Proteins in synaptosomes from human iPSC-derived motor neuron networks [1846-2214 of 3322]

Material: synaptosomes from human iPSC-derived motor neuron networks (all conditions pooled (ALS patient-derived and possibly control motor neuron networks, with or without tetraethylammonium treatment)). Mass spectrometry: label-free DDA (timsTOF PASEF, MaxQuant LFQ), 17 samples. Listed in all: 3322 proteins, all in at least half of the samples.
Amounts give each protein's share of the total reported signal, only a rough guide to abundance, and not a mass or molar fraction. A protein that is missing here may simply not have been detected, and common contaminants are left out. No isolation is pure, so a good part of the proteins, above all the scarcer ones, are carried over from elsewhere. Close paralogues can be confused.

| symbol | protein | abundance (ppm) | detected in |
| --- | --- | --- | --- |
| RTL1 | Retrotransposon-like protein 1 | 82 | 17/17 |
| SEPTIN8 | Septin-8 | 82 | 17/17 |
| PSMG1 | Proteasome assembly chaperone 1 | 82 | 15/17 |
| COPG1 | Coatomer subunit gamma-1 | 82 | 17/17 |
| PTK2 | Focal adhesion kinase 1 | 82 | 16/17 |
| ARPC5L | Actin-related protein 2/3 complex subunit 5-like protein | 82 | 17/17 |
| SLITRK4 | SLIT and NTRK-like protein 4 | 82 | 16/17 |
| ARHGEF7 | Rho guanine nucleotide exchange factor 7 | 82 | 17/17 |
| TBC1D9B | TBC1 domain family member 9B | 82 | 17/17 |
| EIF3D | Eukaryotic translation initiation factor 3 subunit D | 82 | 17/17 |
| NAXD | ATP-dependent (S)-NAD(P)H-hydrate dehydratase | 81 | 14/17 |
| CHMP4A | Charged multivesicular body protein 4a | 81 | 17/17 |
| ENOPH1 | Enolase-phosphatase E1 | 81 | 16/17 |
| GABARAP | Gamma-aminobutyric acid receptor-associated protein | 81 | 17/17 |
| RAB8B | Ras-related protein Rab-8B | 81 | 17/17 |
| TOP1 | DNA topoisomerase 1 | 81 | 15/17 |
| P4HA1 | Prolyl 4-hydroxylase subunit alpha-1 | 81 | 16/17 |
| IGSF3 | Immunoglobulin superfamily member 3 | 81 | 17/17 |
| EVI5L | EVI5-like protein | 81 | 17/17 |
| AGPS | Alkyldihydroxyacetonephosphate synthase, peroxisomal | 81 | 17/17 |
| TTC9C | Tetratricopeptide repeat protein 9C | 80 | 17/17 |
| VDAC3 | Non-selective voltage-gated ion channel VDAC3 | 80 | 17/17 |
| UBTD2 | Ubiquitin domain-containing protein 2 | 80 | 17/17 |
| RPA3 | Replication protein A 14 kDa subunit | 80 | 16/17 |
| MVK | Mevalonate kinase | 80 | 17/17 |
| AGL | Glycogen debranching enzyme | 80 | 17/17 |
| RPL23 | Large ribosomal subunit protein uL14 | 80 | 17/17 |
| SEC23IP | SEC23-interacting protein | 80 | 17/17 |
| LMAN1 | Protein ERGIC-53 | 80 | 17/17 |
| SDF2 | Stromal cell-derived factor 2 | 80 | 15/17 |
| JUP | Junction plakoglobin | 80 | 17/17 |
| ADPRS | ADP-ribosylhydrolase ARH3 | 80 | 17/17 |
| TMEM109 | Voltage-gated monoatomic cation channel TMEM109 | 80 | 16/17 |
| PITPNC1 | Cytoplasmic phosphatidylinositol transfer protein 1 | 79 | 16/17 |
| ADAR | Double-stranded RNA-specific adenosine deaminase | 79 | 17/17 |
| EXOSC3 | Exosome complex component RRP40 | 79 | 17/17 |
| SNX5 | Sorting nexin-5 | 79 | 15/17 |
| TRIP12 | E3 ubiquitin-protein ligase TRIP12 | 79 | 17/17 |
| EXOC5 | Exocyst complex component 5 | 79 | 17/17 |
| RALGAPA1 | Ral GTPase-activating protein subunit alpha-1 | 79 | 17/17 |
| ETFB | Electron transfer flavoprotein subunit beta | 79 | 17/17 |
| RPL10/RPL10L | Large ribosomal subunit protein uL16 | 79 | 17/17 |
| TPP1 | Tripeptidyl-peptidase 1 | 79 | 15/17 |
| NDUFV2 | NADH dehydrogenase [ubiquinone] flavoprotein 2, mitochondrial | 79 | 17/17 |
| USP11 | Ubiquitin carboxyl-terminal hydrolase 11 | 79 | 15/17 |
| AK3 | GTP:AMP phosphotransferase AK3, mitochondrial | 79 | 17/17 |
| PRPF40A | Pre-mRNA-processing factor 40 homolog A | 78 | 17/17 |
| CSK | Tyrosine-protein kinase CSK | 78 | 17/17 |
| RIMS1 | Regulating synaptic membrane exocytosis protein 1 | 78 | 17/17 |
| DHX15 | ATP-dependent RNA helicase DHX15 | 78 | 16/17 |
| SLC27A4 | Long-chain fatty acid transport protein 4 | 78 | 14/17 |
| HNRNPH2 | Heterogeneous nuclear ribonucleoprotein H2 | 78 | 17/17 |
| IST1 | IST1 homolog | 78 | 17/17 |
| CAPN2 | Calpain-2 catalytic subunit | 78 | 16/17 |
| MAPK8 | Mitogen-activated protein kinase 8 | 78 | 17/17 |
| NUBP2 | Cytosolic Fe-S cluster assembly factor NUBP2 | 78 | 17/17 |
| FLOT1 | Flotillin-1 | 78 | 17/17 |
| TXLNA | Alpha-taxilin | 78 | 16/17 |
| HGH1 | Protein HGH1 homolog | 78 | 17/17 |
| BICD1 | Protein bicaudal D homolog 1 | 78 | 16/17 |
| PRXL2A | Peroxiredoxin-like 2A | 78 | 17/17 |
| POLDIP3 | Polymerase delta-interacting protein 3 | 78 | 17/17 |
| ASPH | Aspartyl/asparaginyl beta-hydroxylase | 78 | 14/17 |
| SLC1A5 | Neutral amino acid transporter B(0) | 77 | 17/17 |
| MRPL45 | Large ribosomal subunit protein mL45 | 77 | 15/17 |
| MXRA7 | Matrix-remodeling-associated protein 7 | 77 | 16/17 |
| SNAPIN | SNARE-associated protein Snapin | 77 | 16/17 |
| TXNDC9 | Thioredoxin domain-containing protein 9 | 77 | 17/17 |
| BAD | Bcl2-associated agonist of cell death | 77 | 16/17 |
| NOVA2 | RNA-binding protein Nova-2 | 77 | 17/17 |
| YBX3 | Y-box-binding protein 3 | 77 | 10/17 |
| U2AF1/U2AF1L4 | Splicing factor U2AF 35 kDa subunit | 76 | 16/17 |
| NDRG4 | Protein NDRG4 | 76 | 16/17 |
| SNX1 | Sorting nexin-1 | 76 | 17/17 |
| MTFR1L | Mitochondrial fission regulator 1-like | 76 | 17/17 |
| TRA2A | Transformer-2 protein homolog alpha | 76 | 17/17 |
| VSNL1 | Visinin-like protein 1 | 76 | 14/17 |
| SNX9 | Sorting nexin-9 | 76 | 17/17 |
| FXR2 | RNA-binding protein FXR2 | 76 | 16/17 |
| TCEAL3/TCEAL5 | Transcription elongation factor A protein-like 3 | 76 | 16/17 |
| FAM98B | Protein FAM98B | 76 | 17/17 |
| ELAVL2 | ELAV-like protein 2 | 76 | 17/17 |
| HMGB3 | High mobility group protein B3 | 75 | 15/17 |
| CUL3 | Cullin-3 | 75 | 17/17 |
| ANKRD17/ANKHD1 | Ankyrin repeat domain-containing protein 17 | 75 | 13/17 |
| WASL | Actin nucleation-promoting factor WASL | 75 | 17/17 |
| TTYH3 | Protein tweety homolog 3 | 75 | 17/17 |
| C12orf57 | Protein C10 | 75 | 17/17 |
| ZC3H18 | Zinc finger CCCH domain-containing protein 18 | 75 | 12/17 |
| PPP3CC | Serine/threonine-protein phosphatase 2B catalytic subunit gamma isoform | 75 | 16/17 |
| NAA50 | N-alpha-acetyltransferase 50 | 74 | 17/17 |
| MTHFD1L | Monofunctional C1-tetrahydrofolate synthase, mitochondrial | 74 | 17/17 |
| ADISSP | Adipose-secreted signaling protein | 74 | 10/17 |
| ZNF512 | Zinc finger protein 512 | 74 | 17/17 |
| MIA3 | Transport and Golgi organization protein 1 homolog | 74 | 17/17 |
| TBC1D13 | TBC1 domain family member 13 | 74 | 15/17 |
| HNRNPU | Heterogeneous nuclear ribonucleoprotein U | 74 | 10/17 |
| KIF1B | Kinesin-like protein KIF1B | 74 | 12/17 |
| GOSR1 | Golgi SNAP receptor complex member 1 | 74 | 17/17 |
| WASF3 | Actin-binding protein WASF3 | 74 | 17/17 |
| DNM2 | Dynamin-2 | 74 | 16/17 |
| RPS15 | Small ribosomal subunit protein uS19 | 74 | 15/17 |
| THOC2 | THO complex subunit 2 | 74 | 16/17 |
| EML4 | Echinoderm microtubule-associated protein-like 4 | 74 | 17/17 |
| STAM | Signal transducing adapter molecule 1 | 74 | 15/17 |
| ADK | Adenosine kinase | 74 | 16/17 |
| PCLO | Protein piccolo | 74 | 17/17 |
| CAMK2B | Calcium/calmodulin-dependent protein kinase type II subunit beta | 74 | 17/17 |
| ATP5F1C | ATP synthase F(1) complex subunit gamma, mitochondrial | 74 | 17/17 |
| PDLIM3 | PDZ and LIM domain protein 3 | 74 | 17/17 |
| SLC9A7 | Sodium/hydrogen exchanger 7 | 73 | 15/17 |
| NPM3 | Nucleoplasmin-3 | 73 | 17/17 |
| ARL3 | ADP-ribosylation factor-like protein 3 | 73 | 17/17 |
| KIF1A | Kinesin-like protein KIF1A | 73 | 17/17 |
| ATG4B | Cysteine protease ATG4B | 73 | 17/17 |
| RUNDC3B | RUN domain-containing protein 3B | 73 | 17/17 |
| MRPL11 | Large ribosomal subunit protein uL11m | 73 | 15/17 |
| COL1A2 | Collagen alpha-2(I) chain | 73 | 17/17 |
| SEC16A | Protein transport protein Sec16A | 73 | 17/17 |
| PTK7 | Inactive tyrosine-protein kinase 7 | 73 | 17/17 |
| SNX18 | Sorting nexin-18 | 73 | 17/17 |
| CHMP6 | Charged multivesicular body protein 6 | 72 | 17/17 |
| MKI67 | Proliferation marker protein Ki-67 | 72 | 13/17 |
| TPM4 | Tropomyosin alpha-4 chain | 72 | 17/17 |
| IARS2 | Isoleucine--tRNA ligase, mitochondrial | 72 | 17/17 |
| CDKN2AIP | CDKN2A-interacting protein | 72 | 13/17 |
| TXNRD1 | Thioredoxin reductase 1, cytoplasmic | 72 | 17/17 |
| PRRC2A | Protein PRRC2A | 72 | 17/17 |
| ITGA7 | Integrin alpha-7 | 72 | 16/17 |
| LONRF2 | LON peptidase N-terminal domain and RING finger protein 2 | 72 | 17/17 |
| KBTBD11 | Kelch repeat and BTB domain-containing protein 11 | 72 | 17/17 |
| RPS6KA3 | Ribosomal protein S6 kinase alpha-3 | 72 | 16/17 |
| MYOF | Myoferlin | 72 | 15/17 |
| NMT1 | Glycylpeptide N-tetradecanoyltransferase 1 | 72 | 15/17 |
| FAM213B | Prostamide/prostaglandin F synthase | 72 | 17/17 |
| NDUFB6 | NADH dehydrogenase [ubiquinone] 1 beta subcomplex subunit 6 | 72 | 17/17 |
| ZNF326 | DBIRD complex subunit ZNF326 | 72 | 16/17 |
| SRSF11 | Serine/arginine-rich splicing factor 11 | 72 | 12/17 |
| SPTBN2 | Spectrin beta chain, non-erythrocytic 2 | 72 | 17/17 |
| GALNT2 | Polypeptide N-acetylgalactosaminyltransferase 2 | 71 | 17/17 |
| COL3A1 | Collagen alpha-1(III) chain | 71 | 9/17 |
| NCK2 | Cytoplasmic protein NCK2 | 71 | 17/17 |
| PRPF6 | Pre-mRNA-processing factor 6 | 71 | 16/17 |
| PRPSAP1 | Phosphoribosyl pyrophosphate synthase-associated protein 1 | 71 | 17/17 |
| POLR2B | DNA-directed RNA polymerase II subunit RPB2 | 71 | 17/17 |
| PDCD2L | Programmed cell death protein 2-like | 71 | 17/17 |
| CAMSAP2 | Calmodulin-regulated spectrin-associated protein 2 | 71 | 17/17 |
| TACC2 | Transforming acidic coiled-coil-containing protein 2 | 71 | 16/17 |
| USP10 | Ubiquitin carboxyl-terminal hydrolase 10 | 71 | 16/17 |
| PRPS2 | Ribose-phosphate pyrophosphokinase 2 | 71 | 16/17 |
| SLTM | SAFB-like transcription modulator | 70 | 17/17 |
| TTC5 | Tetratricopeptide repeat protein 5 | 70 | 15/17 |
| STK32C | Serine/threonine-protein kinase 32C | 70 | 16/17 |
| NDUFA12 | NADH dehydrogenase [ubiquinone] 1 alpha subcomplex subunit 12 | 70 | 16/17 |
| ATL2 | Atlastin-2 | 70 | 16/17 |
| SCAMP4 | Secretory carrier-associated membrane protein 4 | 70 | 17/17 |
| PXDN | Peroxidasin homolog | 70 | 17/17 |
| PRMT5 | Protein arginine N-methyltransferase 5 | 70 | 17/17 |
| TMEM132E | Transmembrane protein 132E | 70 | 17/17 |
| PIN4 | Peptidyl-prolyl cis-trans isomerase NIMA-interacting 4 | 70 | 17/17 |
| CLDN6 | Claudin-6 | 70 | 16/17 |
| ATP5PB | ATP synthase peripheral stalk subunit b, mitochondrial | 70 | 16/17 |
| FAM171A1 | Protein FAM171A1 | 70 | 16/17 |
| GNAI3 | Guanine nucleotide-binding protein G(i) subunit alpha-3 | 70 | 17/17 |
| NUDT9 | ADP-ribose pyrophosphatase, mitochondrial | 70 | 16/17 |
| KYAT3 | Kynurenine--oxoglutarate transaminase 3 | 70 | 17/17 |
| NUP93 | Nuclear pore complex protein Nup93 | 69 | 17/17 |
| PLCXD3 | PI-PLC X domain-containing protein 3 | 69 | 17/17 |
| PCYT2 | Ethanolamine-phosphate cytidylyltransferase | 69 | 16/17 |
| SGTB | Small glutamine-rich tetratricopeptide repeat-containing protein beta | 69 | 17/17 |
| CAST | Calpastatin | 69 | 17/17 |
| ATP2B2 | Plasma membrane calcium-transporting ATPase 2 | 69 | 11/17 |
| TOMM40 | Mitochondrial import receptor subunit TOM40 homolog | 69 | 16/17 |
| PPP1R8 | Nuclear inhibitor of protein phosphatase 1 | 69 | 16/17 |
| ARF5 | ADP-ribosylation factor 5 | 69 | 12/17 |
| ZCCHC3 | Zinc finger CCHC domain-containing protein 3 | 69 | 15/17 |
| HLA-A | HLA class I histocompatibility antigen, A alpha chain | 69 | 13/17 |
| OGT | UDP-N-acetylglucosamine--peptide N-acetylglucosaminyltransferase 110 kDa subunit | 68 | 15/17 |
| NDUFA1 | NADH dehydrogenase [ubiquinone] 1 alpha subcomplex subunit 1 | 68 | 16/17 |
| PPP6R1 | Serine/threonine-protein phosphatase 6 regulatory subunit 1 | 68 | 14/17 |
| TRIR | Telomerase RNA component interacting RNase | 68 | 17/17 |
| MYDGF | Myeloid-derived growth factor | 68 | 17/17 |
| SLC2A3/SLC2A14 | Solute carrier family 2, facilitated glucose transporter member 3 | 68 | 17/17 |
| CNN1 | Calponin-1 | 68 | 16/17 |
| UBQLN4 | Ubiquilin-4 | 68 | 13/17 |
| C19orf25 | UPF0449 protein C19orf25 | 68 | 16/17 |
| MICOS13 | MICOS complex subunit MIC13 | 68 | 17/17 |
| SLC18A3 | Vesicular acetylcholine transporter | 68 | 15/17 |
| SMARCA5 | SWI/SNF-related matrix-associated actin-dependent regulator of chromatin subfamily A member 5 | 67 | 14/17 |
| DNAJC6 | Auxilin | 67 | 17/17 |
| CDH11 | Cadherin-11 | 67 | 17/17 |
| PPIH | Peptidyl-prolyl cis-trans isomerase H | 67 | 14/17 |
| DCAF7 | DDB1- and CUL4-associated factor 7 | 67 | 16/17 |
| NAA15 | N-alpha-acetyltransferase 15, NatA auxiliary subunit | 67 | 16/17 |
| MCCC2 | Methylcrotonoyl-CoA carboxylase beta chain, mitochondrial | 67 | 17/17 |
| CEP170B | Centrosomal protein of 170 kDa protein B | 67 | 17/17 |
| ARGLU1 | Arginine and glutamate-rich protein 1 | 67 | 15/17 |
| CYB5A | Cytochrome b5 | 67 | 14/17 |
| PPM1F | Protein phosphatase 1F | 67 | 17/17 |
| PHF24 | PHD finger protein 24 | 67 | 17/17 |
| TPD52L1 | Tumor protein D53 | 66 | 17/17 |
| PREB | Guanine nucleotide-exchange factor SEC12 | 66 | 14/17 |
| DCP1A | mRNA-decapping enzyme 1A | 66 | 17/17 |
| SRR | Serine racemase | 66 | 17/17 |
| RHOG | Rho-related GTP-binding protein RhoG | 66 | 17/17 |
| ABI2 | Abl interactor 2 | 66 | 12/17 |
| PLEKHA5 | Pleckstrin homology domain-containing family A member 5 | 66 | 14/17 |
| CMC1 | COX assembly mitochondrial protein homolog | 66 | 15/17 |
| MTIF3 | Translation initiation factor IF-3, mitochondrial | 66 | 11/17 |
| MRPL12 | Large ribosomal subunit protein bL12m | 66 | 17/17 |
| CSTF2 | Cleavage stimulation factor subunit 2 | 66 | 14/17 |
| PPFIA1 | Liprin-alpha-1 | 66 | 17/17 |
| HTATSF1 | 17S U2 SnRNP complex component HTATSF1 | 66 | 16/17 |
| SEC23B | Protein transport protein Sec23B | 66 | 16/17 |
| SDF2L1 | Stromal cell-derived factor 2-like protein 1 | 65 | 16/17 |
| CLMP | CXADR-like membrane protein | 65 | 16/17 |
| PITRM1 | Presequence protease, mitochondrial | 65 | 15/17 |
| GDF15 | Growth/differentiation factor 15 | 65 | 16/17 |
| RPL39P5/RPL39 | Putative ribosomal protein eL39-like 5 | 65 | 14/17 |
| CHORDC1 | Cysteine and histidine-rich domain-containing protein 1 | 65 | 15/17 |
| MCM7 | DNA replication licensing factor MCM7 | 65 | 16/17 |
| STXBP1 | Syntaxin-binding protein 1 | 65 | 15/17 |
| PNP | Purine nucleoside phosphorylase | 65 | 15/17 |
| DHX36 | ATP-dependent DNA/RNA helicase DHX36 | 65 | 14/17 |
| CACNB1 | Voltage-dependent L-type calcium channel subunit beta-1 | 65 | 17/17 |
| PLRG1 | Pleiotropic regulator 1 | 65 | 17/17 |
| PPP3CB | Serine/threonine-protein phosphatase 2B catalytic subunit beta isoform | 65 | 17/17 |
| CHGB | Secretogranin-1 | 65 | 12/17 |
| ZDHHC5 | Palmitoyltransferase ZDHHC5 | 65 | 17/17 |
| SLC44A2 | Choline transporter-like protein 2 | 65 | 15/17 |
| TP53I3 | Quinone oxidoreductase PIG3 | 64 | 12/17 |
| SRPK2 | SRSF protein kinase 2 | 64 | 16/17 |
| TPM2 | Tropomyosin beta chain | 64 | 17/17 |
| ISOC1 | Isochorismatase domain-containing protein 1 | 64 | 17/17 |
| CDH12 | Cadherin-12 | 64 | 17/17 |
| NOP58 | Nucleolar protein 58 | 64 | 16/17 |
| GABBR1 | Gamma-aminobutyric acid type B receptor subunit 1 | 64 | 16/17 |
| SH3GL2 | Endophilin-A1 | 64 | 17/17 |
| NKIRAS2 | NF-kappa-B inhibitor-interacting Ras-like protein 2 | 64 | 17/17 |
| SYT11 | Synaptotagmin-11 | 64 | 16/17 |
| SEC24C | Protein transport protein Sec24C | 64 | 17/17 |
| DIS3L2 | DIS3-like exonuclease 2 | 64 | 17/17 |
| ACADM | Medium-chain specific acyl-CoA dehydrogenase, mitochondrial | 63 | 17/17 |
| HADH | Hydroxyacyl-coenzyme A dehydrogenase, mitochondrial | 63 | 17/17 |
| RBM25 | RNA-binding protein 25 | 63 | 16/17 |
| SRSF4 | Serine/arginine-rich splicing factor 4 | 63 | 15/17 |
| NUFIP2 | FMR1-interacting protein NUFIP2 | 63 | 15/17 |
| IQCJ-SCHIP1/IQCJ/SCHIP1 | IQCJ-SCHIP1 readthrough transcript protein | 63 | 14/17 |
| ARFGEF1 | Brefeldin A-inhibited guanine nucleotide-exchange protein 1 | 63 | 17/17 |
| CLSTN1 | Calsyntenin-1 | 63 | 14/17 |
| SKIC8 | Superkiller complex protein 8 | 63 | 17/17 |
| SLC12A9 | Solute carrier family 12 member 9 | 63 | 17/17 |
| NCEH1 | Neutral cholesterol ester hydrolase 1 | 63 | 16/17 |
| PLCB4 | 1-phosphatidylinositol 4,5-bisphosphate phosphodiesterase beta-4 | 62 | 17/17 |
| LRPAP1 | Alpha-2-macroglobulin receptor-associated protein | 62 | 17/17 |
| GPRC5B | G-protein coupled receptor family C group 5 member B | 62 | 11/17 |
| SUCLG1 | Succinate--CoA ligase [ADP/GDP-forming] subunit alpha, mitochondrial | 62 | 17/17 |
| STK24/STK25 | Serine/threonine-protein kinase 24 | 62 | 17/17 |
| WDR43 | WD repeat-containing protein 43 | 62 | 12/17 |
| PARL | Presenilin-associated rhomboid-like protein, mitochondrial | 62 | 15/17 |
| NUDT11/NUDT10/NUDT4 | Diphosphoinositol polyphosphate phosphohydrolase 3-beta | 62 | 15/17 |
| TUBB1 | Tubulin beta-1 chain | 62 | 16/17 |
| PITHD1 | PITH domain-containing protein 1 | 62 | 17/17 |
| UFD1 | Ubiquitin recognition factor in ER-associated degradation protein 1 | 62 | 17/17 |
| UGGT1 | UDP-glucose:glycoprotein glucosyltransferase 1 | 62 | 17/17 |
| ATP6V1G1 | V-type proton ATPase subunit G 1 | 62 | 16/17 |
| ABRAXAS2 | BRISC complex subunit Abraxas 2 | 62 | 17/17 |
| HECTD4 | Probable E3 ubiquitin-protein ligase HECTD4 | 62 | 16/17 |
| ACAP3 | Arf-GAP with coiled-coil, ANK repeat and PH domain-containing protein 3 | 62 | 15/17 |
| VTI1A | Vesicle transport through interaction with t-SNAREs homolog 1A | 62 | 12/17 |
| SMIM13 | Small integral membrane protein 13 | 61 | 15/17 |
| HACD2 | Very-long-chain (3R)-3-hydroxyacyl-CoA dehydratase 2 | 61 | 17/17 |
| PSMC3 | 26S proteasome regulatory subunit 6A | 61 | 17/17 |
| SLIT2 | Slit homolog 2 protein | 61 | 15/17 |
| MRPS14 | Small ribosomal subunit protein uS14m | 61 | 16/17 |
| PPP1R12C | Protein phosphatase 1 regulatory subunit 12C | 61 | 13/17 |
| TMEM41B | Transmembrane protein 41B | 61 | 17/17 |
| C11orf68 | UPF0696 protein C11orf68 | 61 | 13/17 |
| NPLOC4 | Nuclear protein localization protein 4 homolog | 61 | 17/17 |
| EIF3M | Eukaryotic translation initiation factor 3 subunit M | 61 | 17/17 |
| U2SURP | U2 snRNP-associated SURP motif-containing protein | 61 | 15/17 |
| ARMCX3 | Armadillo repeat-containing X-linked protein 3 | 61 | 17/17 |
| GATD1 | Glutamine amidotransferase-like class 1 domain-containing protein 1 | 61 | 14/17 |
| FUBP3 | Far upstream element-binding protein 3 | 61 | 16/17 |
| PRPH | Peripherin | 61 | 17/17 |
| TKFC | Triokinase/FMN cyclase | 61 | 17/17 |
| GGA1 | ADP-ribosylation factor-binding protein GGA1 | 61 | 17/17 |
| PNKD | Probable thioesterase PNKD | 61 | 16/17 |
| MSI1 | RNA-binding protein Musashi homolog 1 | 61 | 16/17 |
| PHF5A | PHD finger-like domain-containing protein 5A | 61 | 17/17 |
| CPNE4 | Copine-4 | 61 | 17/17 |
| DOHH | Deoxyhypusine hydroxylase | 61 | 14/17 |
| EPS15L1 | Epidermal growth factor receptor substrate 15-like 1 | 61 | 17/17 |
| PGP | Glycerol-3-phosphate phosphatase | 60 | 17/17 |
| PDXDC1 | Pyridoxal-dependent decarboxylase domain-containing protein 1 | 60 | 16/17 |
| MTDH | Protein LYRIC | 60 | 17/17 |
| PABPC4 | Polyadenylate-binding protein 4 | 60 | 17/17 |
| SMAP1 | Stromal membrane-associated protein 1 | 60 | 17/17 |
| ATP1B2 | Sodium/potassium-transporting ATPase subunit beta-2 | 60 | 16/17 |
| GRSF1 | G-rich sequence factor 1 | 60 | 14/17 |
| GPN1 | GPN-loop GTPase 1 | 60 | 15/17 |
| PMPCA | Mitochondrial-processing peptidase subunit alpha | 60 | 17/17 |
| NELFE | Negative elongation factor E | 60 | 15/17 |
| IPO9 | Importin-9 | 60 | 17/17 |
| TMX1 | Thioredoxin-related transmembrane protein 1 | 60 | 14/17 |
| MAP2K7 | Dual specificity mitogen-activated protein kinase kinase 7 | 60 | 17/17 |
| KDM3B | Lysine-specific demethylase 3B | 60 | 16/17 |
| GTPBP1 | GTP-binding protein 1 | 60 | 16/17 |
| TP53I11 | Tumor protein p53-inducible protein 11 | 60 | 16/17 |
| UBA2 | SUMO-activating enzyme subunit 2 | 60 | 17/17 |
| CC2D1A | Coiled-coil and C2 domain-containing protein 1A | 59 | 15/17 |
| UBE2I | SUMO-conjugating enzyme UBC9 | 59 | 16/17 |
| LRCH2 | Leucine-rich repeat and calponin homology domain-containing protein 2 | 59 | 17/17 |
| TSTD1 | Thiosulfate:glutathione sulfurtransferase | 59 | 17/17 |
| RPH3A | Rabphilin-3A | 59 | 13/17 |
| EXOC1 | Exocyst complex component 1 | 59 | 17/17 |
| STUB1 | E3 ubiquitin-protein ligase CHIP | 59 | 16/17 |
| DDX42 | ATP-dependent RNA helicase DDX42 | 59 | 16/17 |
| LAMTOR3 | Ragulator complex protein LAMTOR3 | 59 | 15/17 |
| BSN | Protein bassoon | 59 | 17/17 |
| COMMD9 | COMM domain-containing protein 9 | 59 | 17/17 |
| SZRD1 | SUZ RNA-binding domain-containing | 59 | 17/17 |
| RELCH | RAB11-binding protein RELCH | 59 | 17/17 |
| CCAR1 | Cell division cycle and apoptosis regulator protein 1 | 59 | 16/17 |
| ARFIP1 | Arfaptin-1 | 59 | 12/17 |
| NDUFAF3 | NADH dehydrogenase [ubiquinone] 1 alpha subcomplex assembly factor 3 | 59 | 13/17 |
| CAD | Multifunctional protein CAD | 59 | 17/17 |
| PRKRA | Interferon-inducible double-stranded RNA-dependent protein kinase activator A | 59 | 16/17 |
| TNPO1 | Transportin-1 | 58 | 17/17 |
| GIPC1 | PDZ domain-containing protein GIPC1 | 58 | 16/17 |
| TOMM5 | Mitochondrial import receptor subunit TOM5 homolog | 58 | 16/17 |
| MINK1 | Misshapen-like kinase 1 | 58 | 16/17 |
| COPE | Coatomer subunit epsilon | 58 | 17/17 |
| TMEM205 | Transmembrane protein 205 | 58 | 17/17 |
| MCM4 | DNA replication licensing factor MCM4 | 58 | 16/17 |
| HAX1 | HCLS1-associated protein X-1 | 58 | 15/17 |
| SLC3A2 | Amino acid transporter heavy chain SLC3A2 | 58 | 16/17 |
| DYRK1A | Dual specificity tyrosine-phosphorylation-regulated kinase 1A | 58 | 17/17 |
| WNK1 | Serine/threonine-protein kinase WNK1 | 58 | 16/17 |
| UBAP2L | Ubiquitin-associated protein 2-like | 58 | 17/17 |
| RELA | Transcription factor p65 | 58 | 17/17 |
| MSH6 | DNA mismatch repair protein Msh6 | 58 | 15/17 |
| SYNM | Synemin | 58 | 17/17 |
| DNAJB2 | DnaJ homolog subfamily B member 2 | 57 | 17/17 |
| NDUFV1 | NADH dehydrogenase [ubiquinone] flavoprotein 1, mitochondrial | 57 | 16/17 |
| ADGRG1 | Adhesion G-protein coupled receptor G1 | 57 | 16/17 |
| SYT1 | Synaptotagmin-1 | 57 | 15/17 |
| GNL3 | Guanine nucleotide-binding protein-like 3 | 57 | 14/17 |
| MRPS22 | Small ribosomal subunit protein mS22 | 57 | 17/17 |
| CNTFR | Ciliary neurotrophic factor receptor subunit alpha | 57 | 13/17 |
| ACO1 | Cytoplasmic aconitate hydratase | 57 | 14/17 |
| EIF3F | Eukaryotic translation initiation factor 3 subunit F | 57 | 17/17 |
| CWC27 | Spliceosome-associated protein CWC27 homolog | 57 | 16/17 |
| NDUFB10 | NADH dehydrogenase [ubiquinone] 1 beta subcomplex subunit 10 | 57 | 17/17 |
| BNIP1 | Vesicle transport protein SEC20 | 57 | 15/17 |
| EFL1 | Elongation factor-like GTPase 1 | 57 | 17/17 |
| SAR1A | Small COPII coat GTPase SAR1A | 57 | 16/17 |
| PSMD5 | 26S proteasome non-ATPase regulatory subunit 5 | 57 | 17/17 |
| PICK1 | PRKCA-binding protein | 57 | 11/17 |
| MICOS10 | MICOS complex subunit MIC10 | 57 | 15/17 |
| MRPL14 | Large ribosomal subunit protein uL14m | 57 | 16/17 |
| NDUFA6 | NADH dehydrogenase [ubiquinone] 1 alpha subcomplex subunit 6 | 57 | 15/17 |
| TRIM16 | Tripartite motif-containing protein 16 | 57 | 16/17 |
| THYN1 | Thymocyte nuclear protein 1 | 57 | 16/17 |
| SAMM50 | Sorting and assembly machinery component 50 homolog | 57 | 17/17 |
| NDUFB7 | NADH dehydrogenase [ubiquinone] 1 beta subcomplex subunit 7 | 57 | 17/17 |
| RAPGEF1 | Rap guanine nucleotide exchange factor 1 | 57 | 17/17 |
| VPS29 | Vacuolar protein sorting-associated protein 29 | 57 | 15/17 |
| PARD6G/PARD6B | Partitioning defective 6 homolog gamma | 56 | 16/17 |